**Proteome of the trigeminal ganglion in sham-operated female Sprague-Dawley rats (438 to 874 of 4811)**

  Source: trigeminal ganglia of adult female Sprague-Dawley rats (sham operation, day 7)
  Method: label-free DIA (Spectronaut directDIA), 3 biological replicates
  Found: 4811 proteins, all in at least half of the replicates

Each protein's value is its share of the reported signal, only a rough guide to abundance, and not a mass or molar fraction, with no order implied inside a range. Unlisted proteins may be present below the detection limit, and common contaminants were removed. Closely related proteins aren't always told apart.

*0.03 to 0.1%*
  Acadl
  Actn1
  Add3
  Adh4
  Aldh3a2
  Anxa11
  Ap2s1
  Aspa
  Auh
  Bag3
  Cacybp
  Cct6a
  Cct7
  Cfl2
  Cldn11
  Col18a1
  Cotl1
  Cox7a2l
  Cryab
  Ctnna3
  Cycs
  Ddost
  Ddx5
  Dpysl4
  Eef1d
  Erp29
  Esd
  Glrx
  Hsph1
  Inf2
  Itga6
  Kif21a
  LOC134480898
  Map6
  Mapre2
  Mapre3
  Mgll
  Mvd
  Myh10
  Myh9
  Myl12b
  Nars1
  Ndufb10
  Ndufv2
  Nid2
  Nsfl1c
  Ola1
  Pc
  Pgd
  Pgm1
  Phb2
  Phyhipl
  Ppa1
  Ppp2cb
  Rab18
  Rbp1
  Rplp0
  Rpn1
  Rps13
  Rps25
  Rps4x
  Septin2
  Slc25a11
  Slc27a1
  Slc2a1
  Sncb
  Tbcb
  Tln1
  Txnrd1
  Ube2l3
  Utrn
  Vps35
  Wars1
  Ywhab

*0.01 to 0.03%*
  A0A0G2JTW1
  A1bg
  A1i3
  A1m
  Abca8a
  Abhd14b
  Acaa2
  Acadm
  Acadvl
  Acsl6
  Actn4
  Actr2
  Actr3
  Adam10
  Add2
  Adss2
  Agl
  Akap12
  Alcam
  Aldh5a1
  Aldh7a1
  Ank2
  Anln
  Anp32b
  Anxa7
  Ap2a1
  Ap2a2
  Ap2m1
  Apeh
  Apoe
  Arl3
  Arl8b
  Arpc2
  Arpc3
  Arpc5l
  Asrgl1
  Atic
  Atp1b3
  Atp2a2
  Atp2b2
  Atp5f1e
  Atp5mk
  Atp5pb
  Atp6v0d1
  Atp6v1a
  Atp6v1e1
  Atp6v1h
  Blmh
  Blvrb
  Cab39
  Camk2b
  Capns1
  Capzb
  Cavin1
  Cct2
  Cct5
  Cd47
  Cdh1
  Cdk5
  Cend1
  Ckm
  Clic1
  Clic4
  Clta
  Cnn3
  Col14a1
  Comt
  Copa
  Copb2
  Cops3
  Cops4
  Cox6c2
  Cox7a2
  Cplx2
  Crp
  Cstb
  Cyb5a
  Cyb5r1
  Cyb5r2
  Cyc1
  Dag1
  Dctn2
  Ddb1
  Ddx39a
  Decr1
  Diras1
  Dld
  Dmd
  Dmxl2
  Dnajb4
  Dnm1l
  Dnm2
  Dnm3
  Dnpep
  Dpp3
  Dpp4
  Dpp7
  Dusp15
  Dync1i2
  Dync1li1
  Dync1li2
  Dynll1
  Eci1
  Efhd2
  Ehd2
  Ehd4
  Eif2s1
  Eif5a2
  Elob
  Eloc
  Eml1
  Eml2
  Enpp1
  Ergic3
  Ermn
  Etf1
  Etfa
  Fah
  Fahd2a
  Fdps
  Fetub
  Fh
  Fkbp1b
  Fkbp2
  Fkbp4
  Flnb
  Flot1
  Fmnl2
  Folh1
  Fth1
  G6pdx
  Gabarapl2
  Galm
  Ganab
  Get3
  Gja1
  Glrx3
  Gls
  Gna14
  Gnai1
  Gnai3
  Gpm6a
  Gpx1
  Gsta4
  Gstm5
  Gsto1
  Gstt2
  Gyg1
  H1-5
  H3-3b
  Hadh
  Hadha
  Hars1
  Hebp2
  Hepacam
  Hibadh
  Hnrnpa1
  Hnrnpab
  Hnrnpdl
  Hnrnpl
  Hnrnpm
  Hras
  Hsd17b11
  Idh3B
  Igg-2a
  Igsf8
  Immt
  Irgq
  Isoc1
  Itgb1
  Itih3
  Ivd
  Jam3
  Kcna1
  Kif2a
  Kif5b
  Klc1
  Kng2
  Kpnb1
  Lama4
  Lamp1
  Lasp1
  Lhpp
  Lin7c
  Lmnb1
  Lss
  Lta4h
  Macf1
  Macroh2a1
  Maoa
  Maob
  Map2
  Mdp1
  Me3
  Mlec
  Mpc2
  Mtch2
  Mthfd1
  Mtpn
  Myh14
  Myo1c
  Myo1e
  Nap1l1
  Nap1l4
  Ncdn
  Ncl
  Ndufa10
  Ndufa13
  Ndufa2
  Ndufa4
  Ndufb11
  Ndufv1
  Necap1
  Nherf1
  Nipsnap2
  Nit2
  Nnt
  Nudc
  Nudt3
  Ogn
  Ostf1
  Oxr1
  P11517 Hemoglobin subunit beta-2
  P4hb
  Pacsin2
  Paics
  Pak1
  Pcca
  Pccb
  Pcyox1
  Pdcd6ip
  Pdxk
  Pfdn2
  Pgm2l1
  Pgm3
  Pgrmc1
  Pip4k2a
  Pitpna
  Pllp
  Pnp
  Pon2
  Por
  Ppid
  Ppme1
  Ppp1ca
  Ppp2r1b
  Ppt1
  Praf2
  Prdx3
  Prkar1a
  Prkca
  Prkcsh
  Prnp
  Psma1
  Psma4
  Psma6
  Psma7
  Psmb1
  Psmc2
  Psmd11
  Psme1
  Ptgr2
  Ptpa
  Ptpn11
  Pura
  Pvalb
  Qdpr
  Qki
  Rab21
  Rack1
  Rad23b
  Rbmxrtl
  Reep5
  Rhob
  Rnf14
  Rpl10
  Rpl10a
  Rpl11
  Rpl12
  Rpl13a
  Rpl18
  Rpl30
  Rpl4
  Rpl7
  Rps14
  Rps15a
  Rps16
  Rps18
  Rps19
  Rps2
  Rps5
  Rps6
  Rps8
  Rps9
  Rtn1
  S100a4
  Sar1a
  Sars1
  Sbds
  Sccpdh
  Scp2
  Selenbp1
  Septin11
  Septin3
  Septin4
  Serpinb1b
  Serpinb6a
  Serpinc1
  Sfxn3
  Sfxn5
  Sh3bgrl
  Sh3glb2
  Slc16a1
  Slc1a2
  Slc38a1
  Slc44a1
  Slc44a2
  Slc6a9
  Smap2
  Snap25
  Snx2
  Snx27
  Snx3
  Sqor
  Srm
  Srsf1
  Srsf3
  Stk39
  Stx1b
  Stxbp6
  Susd2
  Synj1
  Tardbp
  Tars1
  Tbca
  Tcp11l1
  Tgm2
  Thop1
  Tln2
  Tmod1
  Tnr
  Tom1l2
  Tomm34
  Tppp
  Trim3
  Tsn
  Tst
  Tuba1c
  Txnl1
  Ube2k
  Ube2m
  Ube2o
  Ubqln1
  Ugp2
  Ugt8
  Uqcr10
  Vamp3
  Vapb
  Vps4b
  Vwa1
  Vwa5a
  Wbp2
  Yars1